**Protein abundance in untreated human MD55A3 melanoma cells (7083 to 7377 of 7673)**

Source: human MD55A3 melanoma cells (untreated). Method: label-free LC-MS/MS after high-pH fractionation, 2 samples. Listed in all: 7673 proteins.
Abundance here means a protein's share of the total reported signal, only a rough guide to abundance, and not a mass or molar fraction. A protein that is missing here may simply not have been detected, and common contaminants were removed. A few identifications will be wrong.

RMI1 (RecQ-mediated genome instability protein 1): 0.7 ppm; RAD54L (DNA repair and recombination protein RAD54-like): 0.7 ppm; ANKRD26 (Ankyrin repeat domain-containing protein 26): 0.69 ppm; VMAC (Vimentin-type intermediate filament-associated coiled-coil protein): 0.69 ppm; SPATA2L (Spermatogenesis-associated protein 2-like protein): 0.69 ppm; IDO1 (Indoleamine 2,3-dioxygenase 1): 0.68 ppm, seen in 1 of 2; ZFP37 (Zinc finger protein 37 homolog): 0.68 ppm; RUSC1 (RUN and SH3 domain-containing protein 1): 0.68 ppm; PTCH1 (Protein patched homolog 1): 0.68 ppm; HPS3 (BLOC-2 complex member HPS3): 0.68 ppm, seen in 1 of 2; ANGPTL2 (Angiopoietin-related protein 2): 0.68 ppm; ITFG1 (T-cell immunomodulatory protein): 0.68 ppm; PGGT1B (Geranylgeranyl transferase type-1 subunit beta): 0.68 ppm; SDHAF1 (Succinate dehydrogenase assembly factor 1, mitochondrial): 0.68 ppm; PHLPP1 (PH domain leucine-rich repeat-containing protein phosphatase 1): 0.67 ppm; RAB4B (Ras-related protein Rab-4B): 0.67 ppm; FHIP2A (FHF complex subunit HOOK interacting protein 2A): 0.67 ppm; SLC2A3 (Solute carrier family 2, facilitated glucose transporter member 3): 0.67 ppm; TWIST1/TWIST2 (Twist-related protein 1): 0.67 ppm; PUS7L (Pseudouridylate synthase PUS7L): 0.67 ppm; TRMT44 (Probable tRNA (uracil-O(2)-)-methyltransferase): 0.67 ppm; PRKG1 (cGMP-dependent protein kinase 1): 0.67 ppm; HEATR6 (HEAT repeat-containing protein 6): 0.67 ppm; ICAM5 (Intercellular adhesion molecule 5): 0.67 ppm; NOCT (Nocturnin): 0.67 ppm; ZNF664 (Zinc finger protein 664): 0.67 ppm; LRR1 (Leucine-rich repeat protein 1): 0.67 ppm; MTMR4 (Phosphatidylinositol-3,5-bisphosphate 3-phosphatase MTMR4): 0.67 ppm; APBA1 (Amyloid-beta A4 precursor protein-binding family A member 1): 0.67 ppm.
TRMT10A (tRNA methyltransferase 10 homolog A): 0.67 ppm, seen in 1 of 2; NFKBIA (NF-kappa-B inhibitor alpha): 0.67 ppm; CDC42EP2 (Cdc42 effector protein 2): 0.66 ppm; GPT2 (Alanine aminotransferase 2): 0.66 ppm; MTF1 (Metal regulatory transcription factor 1): 0.66 ppm; USP37 (Ubiquitin carboxyl-terminal hydrolase 37): 0.66 ppm; RIN3 (Ras and Rab interactor 3): 0.66 ppm; PRPF40B (Pre-mRNA-processing factor 40 homolog B): 0.66 ppm; C2orf42 (Uncharacterized protein C2orf42): 0.66 ppm, seen in 1 of 2; VPS13B (Intermembrane lipid transfer protein VPS13B): 0.66 ppm; HSPBAP1 (HSPB1-associated protein 1): 0.66 ppm; STBD1 (Starch-binding domain-containing protein 1): 0.66 ppm; HMGXB4 (HMG domain-containing protein 4): 0.66 ppm; SSX2IP (Afadin- and alpha-actinin-binding protein): 0.66 ppm, seen in 1 of 2; ZXDC (Zinc finger protein ZXDC): 0.66 ppm; AKTIP (AKT-interacting protein): 0.66 ppm; MSRB3 (Methionine-R-sulfoxide reductase B3): 0.65 ppm; FAM161A (Protein FAM161A): 0.65 ppm; RNF125 (E3 ubiquitin-protein ligase RNF125): 0.65 ppm; IL1A (Interleukin-1 alpha): 0.65 ppm; ATXN7L2 (Ataxin-7-like protein 2): 0.65 ppm; FGF13 (Fibroblast growth factor 13): 0.65 ppm; CREB3L4 (Cyclic AMP-responsive element-binding protein 3-like protein 4): 0.65 ppm; SMURF2 (E3 ubiquitin-protein ligase SMURF2): 0.65 ppm; OSBPL2 (Oxysterol-binding protein-related protein 2): 0.65 ppm; TRNP1 (TMF-regulated nuclear protein 1): 0.65 ppm; LRP12 (Low-density lipoprotein receptor-related protein 12): 0.65 ppm; SPTLC2 (Serine palmitoyltransferase 2): 0.64 ppm; METRN (Meteorin): 0.64 ppm.
RAB11FIP2 (Rab11 family-interacting protein 2): 0.64 ppm, seen in 1 of 2; FBXW5 (F-box/WD repeat-containing protein 5): 0.64 ppm; PNRC2 (Proline-rich nuclear receptor coactivator 2): 0.64 ppm, seen in 1 of 2; IRX1 (Iroquois-class homeodomain protein IRX-1): 0.64 ppm; GAREM1 (GRB2-associated and regulator of MAPK protein 1): 0.64 ppm; R3HCC1 (R3H and coiled-coil domain-containing protein 1): 0.64 ppm; METTL25B (Methyltransferase-like protein 25B): 0.63 ppm; ULBP2 (UL16-binding protein 2): 0.63 ppm; MOXD1 (DBH-like monooxygenase protein 1): 0.63 ppm; CABLES1 (CDK5 and ABL1 enzyme substrate 1): 0.63 ppm; ZNF746 (Zinc finger protein 746): 0.63 ppm; PSPHP1 (Putative phosphoserine phosphatase-like protein): 0.63 ppm; ZBTB20 (Zinc finger and BTB domain-containing protein 20): 0.63 ppm; STING1 (Stimulator of interferon genes protein): 0.63 ppm; TRIM35 (E3 ubiquitin-protein ligase TRIM35): 0.63 ppm; ZNF250 (Zinc finger protein 250): 0.63 ppm; COL12A1 (Collagen alpha-1(XII) chain): 0.63 ppm; CPEB2 (Cytoplasmic polyadenylation element-binding protein 2): 0.62 ppm; MAN2A2 (Alpha-mannosidase 2x): 0.62 ppm; MAPK10 (Mitogen-activated protein kinase): 0.62 ppm; SLX4IP (Protein SLX4IP): 0.62 ppm; SLC25A19 (Mitochondrial thiamine pyrophosphate carrier): 0.62 ppm, seen in 1 of 2; CIBAR1 (CBY1-interacting BAR domain-containing protein 1): 0.62 ppm; AKAP7 (A-kinase anchor protein 7 isoform gamma): 0.62 ppm; BATF3 (Basic leucine zipper transcriptional factor ATF-like 3): 0.62 ppm; C1S (Complement C1s subcomponent): 0.62 ppm; MDFIC (MyoD family inhibitor domain-containing protein): 0.62 ppm; EPB41L5 (Band 4.1-like protein 5): 0.61 ppm; RAB43 (Ras-related protein Rab-43): 0.61 ppm.
PRSS33 (Serine protease 33): 0.61 ppm, seen in 1 of 2; CBARP (Voltage-dependent calcium channel beta subunit-associated regulatory protein): 0.61 ppm; NAGA (Alpha-N-acetylgalactosaminidase): 0.61 ppm; FAM110A (Protein FAM110A): 0.61 ppm; POMGNT1 (Protein O-linked-mannose beta-1,2-N-acetylglucosaminyltransferase 1): 0.61 ppm; ZNF358 (Zinc finger protein 358): 0.61 ppm; FBXO46 (F-box only protein 46): 0.61 ppm; FURIN (Furin): 0.61 ppm; USP3 (Ubiquitin carboxyl-terminal hydrolase 3): 0.61 ppm; FBRSL1 (Fibrosin-1-like protein): 0.61 ppm; DCUN1D1 (DCN1-like protein 1): 0.6 ppm; PTGS1 (Prostaglandin G/H synthase 1): 0.6 ppm; TM9SF3 (Transmembrane 9 superfamily member 3): 0.6 ppm; EFR3A (Protein EFR3 homolog A): 0.6 ppm; ZUP1 (Zinc finger-containing ubiquitin peptidase 1): 0.6 ppm; APAF1 (Apoptotic protease-activating factor 1): 0.6 ppm; FIRRM (FIGNL1-interacting regulator of recombination and mitosis): 0.59 ppm; RFX3 (Transcription factor RFX3): 0.59 ppm; CENPK (Centromere protein K): 0.59 ppm, seen in 1 of 2; CSPP1 (Centrosome and spindle pole-associated protein 1): 0.59 ppm; TRAM2 (Translocating chain-associated membrane protein 2): 0.59 ppm; ZNF773 (Zinc finger protein 773): 0.59 ppm; PIK3CD (Phosphatidylinositol 4,5-bisphosphate 3-kinase catalytic subunit delta isoform): 0.58 ppm; SMOX (Spermine oxidase): 0.58 ppm; SFR1 (Swi5-dependent recombination DNA repair protein 1 homolog): 0.58 ppm; TBC1D16 (TBC1 domain family member 16): 0.58 ppm; TRMU (Mitochondrial tRNA-specific 2-thiouridylase 1): 0.58 ppm, seen in 1 of 2; FCSK (L-fucose kinase): 0.58 ppm; PHKA2 (Phosphorylase b kinase regulatory subunit alpha, liver isoform): 0.58 ppm.
HOXB4 (Homeobox protein Hox-B4): 0.58 ppm; SPIRE2 (Protein spire homolog 2): 0.58 ppm; RGL3 (Ral guanine nucleotide dissociation stimulator-like 3): 0.58 ppm; BARD1 (BRCA1-associated RING domain protein 1): 0.57 ppm; FANCG (Fanconi anemia group G protein): 0.57 ppm; SFMBT1 (Scm-like with four MBT domains protein 1): 0.57 ppm; NACAD (NAC-alpha domain-containing protein 1): 0.57 ppm; RASSF3 (Ras association domain-containing protein 3): 0.57 ppm; CD200 (OX-2 membrane glycoprotein): 0.57 ppm; NBEAL2 (Neurobeachin-like protein 2): 0.57 ppm; LDLRAP1 (Low density lipoprotein receptor adapter protein 1): 0.57 ppm; ZNF410 (Zinc finger protein 410): 0.57 ppm; CEP128 (Centrosomal protein of 128 kDa): 0.57 ppm; FBXL4 (F-box/LRR-repeat protein 4): 0.57 ppm; HASPIN (Serine/threonine-protein kinase haspin): 0.56 ppm; RBM41 (RNA-binding protein 41): 0.56 ppm; SNTA1 (Alpha-1-syntrophin): 0.56 ppm; SMIM19 (Small integral membrane protein 19): 0.56 ppm; PLEKHB2 (Pleckstrin homology domain-containing family B member 2): 0.55 ppm; MAST3 (Microtubule-associated serine/threonine-protein kinase 3): 0.55 ppm, seen in 1 of 2; ZBTB8A (Zinc finger and BTB domain-containing protein 8A): 0.55 ppm; GMFG (Glia maturation factor gamma): 0.55 ppm; UEVLD (Ubiquitin-conjugating enzyme E2 variant 3): 0.55 ppm; DGKI (Diacylglycerol kinase iota): 0.55 ppm, seen in 1 of 2; SEMA6D (Semaphorin-6D): 0.55 ppm; CHKB (Choline/ethanolamine kinase): 0.54 ppm; TBX20 (T-box transcription factor TBX20): 0.54 ppm; ZNF521 (Zinc finger protein 521): 0.54 ppm; RFXANK (DNA-binding protein RFXANK): 0.54 ppm.
PABIR1 (PPP2R1A-PPP2R2A-interacting phosphatase regulator 1): 0.54 ppm, seen in 1 of 2; GPRIN1 (G protein-regulated inducer of neurite outgrowth 1): 0.54 ppm; ADGRA2 (Adhesion G protein-coupled receptor A2): 0.54 ppm; RAB40C (Ras-related protein Rab-40C): 0.53 ppm; AP4B1 (AP-4 complex subunit beta-1): 0.53 ppm; DNAL1 (Dynein axonemal light chain 1): 0.53 ppm; ADSS1 (Adenylosuccinate synthetase isozyme 1): 0.53 ppm; DUS4L (tRNA-dihydrouridine(20a/20b) synthase [NAD(P)+]-like): 0.53 ppm; RAD17 (Cell cycle checkpoint protein RAD17): 0.53 ppm; ILRUN (Protein ILRUN): 0.53 ppm; NEDD9 (Enhancer of filamentation 1): 0.53 ppm; MSL3B (MSL complex subunit 3B): 0.53 ppm; IFNGR1 (Interferon gamma receptor 1): 0.53 ppm; CINP (Cyclin-dependent kinase 2-interacting protein): 0.52 ppm; CHUK (Inhibitor of nuclear factor kappa-B kinase subunit alpha): 0.52 ppm; SCMH1 (Polycomb protein SCMH1): 0.52 ppm; FAM20A (Pseudokinase FAM20A): 0.52 ppm; EGR2 (E3 SUMO-protein ligase EGR2): 0.52 ppm; FOXO1 (Forkhead box protein O1): 0.52 ppm; TAMALIN (Protein TAMALIN): 0.52 ppm; PPP2R5B (Serine/threonine-protein phosphatase 2A 56 kDa regulatory subunit beta isoform): 0.52 ppm; PTPDC1 (Protein tyrosine phosphatase domain-containing protein 1): 0.51 ppm; NME6 (Nucleoside diphosphate kinase 6): 0.51 ppm; TEX30 (Testis-expressed protein 30): 0.51 ppm; FAM219B (Protein FAM219B): 0.51 ppm; BICRAL (BRD4-interacting chromatin-remodeling complex-associated protein-like): 0.51 ppm; MSL3 (MSL complex subunit 3): 0.51 ppm; TENT4A (Terminal nucleotidyltransferase 4A): 0.51 ppm; ZNF451 (E3 SUMO-protein ligase ZNF451): 0.51 ppm.
TPST1 (Protein-tyrosine sulfotransferase 1): 0.51 ppm; SNAPC1 (snRNA-activating protein complex subunit 1): 0.5 ppm; SUV39H2 (Histone-lysine N-methyltransferase SUV39H2): 0.5 ppm; XPO4 (Exportin-4): 0.5 ppm; ANKLE1 (Ankyrin repeat and LEM domain-containing protein 1): 0.5 ppm; ZBTB5 (Zinc finger and BTB domain-containing protein 5): 0.5 ppm; CPTP (Ceramide-1-phosphate transfer protein): 0.5 ppm; ETS2 (Protein C-ets-2): 0.5 ppm; TPRG1L (Tumor protein p63-regulated gene 1-like protein): 0.49 ppm; CYFIP2 (Cytoplasmic FMR1-interacting protein): 0.49 ppm; MCF2L (Guanine nucleotide exchange factor DBS): 0.49 ppm; CEP95 (Centrosomal protein of 95 kDa): 0.49 ppm; ATP13A3 (Polyamine-transporting ATPase 13A3): 0.49 ppm; ZNF566 (Zinc finger protein 566): 0.49 ppm; ARL1 (ADP-ribosylation factor-like protein 1): 0.49 ppm; TTC28 (Tetratricopeptide repeat protein 28): 0.49 ppm; MOCS1 (Molybdenum cofactor biosynthesis protein 1): 0.49 ppm; NCAPG2 (Condensin-2 complex subunit G2): 0.49 ppm; GTF2H4 (General transcription factor IIH subunit 4): 0.49 ppm; DPH6 (Diphthine--ammonia ligase): 0.48 ppm; DOK4 (Docking protein 4): 0.48 ppm; TMOD2 (Tropomodulin-2): 0.48 ppm; RARG (Retinoic acid receptor gamma): 0.48 ppm; RFXAP (Regulatory factor X-associated protein): 0.48 ppm; ZNF367 (Zinc finger protein 367): 0.48 ppm, seen in 1 of 2; SAAL1 (Protein SAAL1): 0.48 ppm; LONP2 (Lon protease homolog 2, peroxisomal): 0.48 ppm; UBE3D (E3 ubiquitin-protein ligase E3D): 0.48 ppm; CRMP1 (Dihydropyrimidinase-related protein 1): 0.48 ppm.
TICRR (Treslin): 0.48 ppm; FAM171A1 (Protein FAM171A1): 0.48 ppm; AP4E1 (AP-4 complex subunit epsilon-1): 0.48 ppm, seen in 1 of 2; PHF1 (PHD finger protein 1): 0.48 ppm, seen in 1 of 2; FBN1 (Fibrillin-1): 0.48 ppm; TANGO2 (Transport and Golgi organization protein 2 homolog): 0.48 ppm; SAT2 (Thialysine N-epsilon-acetyltransferase): 0.48 ppm; SPAG16 (Sperm-associated antigen 16 protein): 0.48 ppm; EPHB3 (Ephrin type-B receptor 3): 0.48 ppm; DCUN1D3 (DCN1-like protein 3): 0.47 ppm; METTL18 (Histidine protein methyltransferase 1 homolog): 0.47 ppm; MYPN (Myopalladin): 0.47 ppm, seen in 1 of 2; CEP57L1 (Centrosomal protein CEP57L1): 0.47 ppm; PLEKHH2 (Pleckstrin homology domain-containing family H member 2): 0.47 ppm; SETD5 (Histone-lysine N-methyltransferase SETD5): 0.47 ppm; HSP90AA4P (Putative heat shock protein HSP 90-alpha A4): 0.47 ppm; HOXC13/HOXA13 (Homeobox protein Hox-C13): 0.47 ppm; ZBTB14 (Zinc finger and BTB domain-containing protein 14): 0.47 ppm; PAN2 (PAN2-PAN3 deadenylation complex catalytic subunit PAN2): 0.47 ppm; AHI1 (Jouberin): 0.47 ppm; MROH1 (Maestro heat-like repeat-containing protein family member 1): 0.47 ppm; SALL2 (Sal-like protein 2): 0.47 ppm; RLIG1 (RNA ligase 1): 0.46 ppm; STRADA (STE20-related kinase adapter protein alpha): 0.46 ppm; MTSS1 (Protein MTSS 1): 0.46 ppm; PAX3 (Paired box protein Pax-3): 0.46 ppm; OAZ1 (Ornithine decarboxylase antizyme 1): 0.46 ppm; POP5 (Ribonuclease P/MRP protein subunit POP5): 0.46 ppm; CPEB4 (Cytoplasmic polyadenylation element-binding protein 4): 0.46 ppm.
LPXN (Leupaxin): 0.46 ppm; USP25 (Ubiquitin carboxyl-terminal hydrolase 25): 0.46 ppm; TBL1X (F-box-like/WD repeat-containing protein TBL1X): 0.46 ppm; ADGRA3 (Adhesion G protein-coupled receptor A3): 0.45 ppm; UBALD1 (UBA-like domain-containing protein 1): 0.45 ppm; DYNC1I1 (Cytoplasmic dynein 1 intermediate chain 1): 0.45 ppm, seen in 1 of 2; VMP1 (Vacuole membrane protein 1): 0.45 ppm; KIAA0753 (Protein moonraker): 0.45 ppm; DMRT2 (Doublesex- and mab-3-related transcription factor 2): 0.45 ppm; CMTM6 (CKLF-like MARVEL transmembrane domain-containing protein 6): 0.45 ppm; TRPM7 (Transient receptor potential cation channel subfamily M member 7): 0.45 ppm; COL1A1 (Collagen alpha-1(I) chain): 0.44 ppm; ZNF432 (Zinc finger protein 432): 0.44 ppm; CEP63 (Centrosomal protein of 63 kDa): 0.44 ppm; ZFHX4 (Zinc finger homeobox protein 4): 0.44 ppm; AP5M1 (AP-5 complex subunit mu-1): 0.44 ppm; C1D (Nuclear nucleic acid-binding protein C1D): 0.44 ppm; CBY1 (Protein chibby homolog 1): 0.44 ppm; ADGRL1 (Adhesion G protein-coupled receptor L1): 0.44 ppm; YPEL2/YPEL1/YPEL3 (Protein yippee-like 2): 0.44 ppm; DUSP6 (Dual specificity protein phosphatase 6): 0.44 ppm; RHBDD1 (Rhomboid-related protein 4): 0.44 ppm; TMC6 (Transmembrane channel-like protein 6): 0.44 ppm, seen in 1 of 2; ZCCHC2 (Zinc finger CCHC domain-containing protein 2): 0.44 ppm; POTEE/POTEF/POTEI (POTE ankyrin domain family member E): 0.44 ppm, seen in 1 of 2; ZKSCAN2 (Zinc finger protein with KRAB and SCAN domains 2): 0.43 ppm; AFAP1L1 (Actin filament-associated protein 1-like 1): 0.43 ppm; ZNF276 (Zinc finger protein 276): 0.43 ppm; AZIN1 (Antizyme inhibitor 1): 0.43 ppm.
TCIM (Transcriptional and immune response regulator): 0.43 ppm; CNKSR2 (Connector enhancer of kinase suppressor of ras 2): 0.43 ppm; MYH14 (Myosin-14): 0.43 ppm; MRAS (Ras-related protein M-Ras): 0.43 ppm; ST3GAL2 (CMP-N-acetylneuraminate-beta-galactosamide-alpha-2,3-sialyltransferase 2): 0.43 ppm; DHX32 (Putative pre-mRNA-splicing factor ATP-dependent RNA helicase DHX32): 0.43 ppm; ZFP82/ZNF30 (Zinc finger protein 82 homolog): 0.43 ppm; AP4M1 (AP-4 complex subunit mu-1): 0.43 ppm; HECA (Headcase protein homolog): 0.43 ppm; TIFA (TRAF-interacting protein with FHA domain-containing protein A): 0.43 ppm, seen in 1 of 2; ZBTB45 (Zinc finger and BTB domain-containing protein 45): 0.43 ppm; ZFP3 (Zinc finger protein 3 homolog): 0.42 ppm; DCP2 (m7GpppN-mRNA hydrolase): 0.42 ppm; COMMD7 (COMM domain-containing protein 7): 0.42 ppm; RTL6 (Retrotransposon Gag-like protein 6): 0.42 ppm; INPP5B (Type II inositol 1,4,5-trisphosphate 5-phosphatase): 0.42 ppm; AFG1L (AFG1-like ATPase): 0.42 ppm, seen in 1 of 2; ERCC8 (DNA excision repair protein ERCC-8): 0.42 ppm; PDGFA (Platelet-derived growth factor subunit A): 0.42 ppm; MFSD6 (Major facilitator superfamily domain-containing protein 6): 0.41 ppm; MTURN (Maturin): 0.41 ppm; HDGFL3 (Hepatoma-derived growth factor-related protein 3): 0.41 ppm, seen in 1 of 2; SAYSD1 (SAYSvFN domain-containing protein 1): 0.41 ppm; TSEN15 (tRNA-splicing endonuclease subunit Sen15): 0.41 ppm; SERPINE1 (Plasminogen activator inhibitor 1): 0.41 ppm; GADD45B (Growth arrest and DNA damage-inducible protein GADD45 beta): 0.41 ppm; VWA5A (von Willebrand factor A domain-containing protein 5A): 0.41 ppm, seen in 1 of 2; PFKFB2 (6-phosphofructo-2-kinase/fructose-2,6-bisphosphatase 2): 0.41 ppm; ATXN7L1 (Ataxin-7-like protein 1): 0.41 ppm.
FCHSD2 (F-BAR and double SH3 domains protein 2): 0.41 ppm; TNFRSF19 (Tumor necrosis factor receptor superfamily member 19): 0.41 ppm; CDPF1 (Cysteine-rich DPF motif domain-containing protein 1): 0.4 ppm; FBXL17 (F-box/LRR-repeat protein 17): 0.4 ppm; SPG21 (Maspardin): 0.4 ppm, seen in 1 of 2.